**INF2, Uncharacterized protein in Cavia porcellus**

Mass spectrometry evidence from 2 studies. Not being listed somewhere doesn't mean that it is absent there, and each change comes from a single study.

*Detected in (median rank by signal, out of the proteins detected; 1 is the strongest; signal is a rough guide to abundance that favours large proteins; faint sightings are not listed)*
• choroid [#1100 of 6700 (1 study)]
• sclera [#1100 of 6100 (1 study)]
• retina [#2500 of 6600 (1 study)]

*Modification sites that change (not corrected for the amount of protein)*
• S1178 phosphorylation (XP_013000426.1): aortic constriction plus isoproterenol heart failure vs sham control, in left ventricle free wall of guinea pig hearts: 1.5-fold lower (n=4)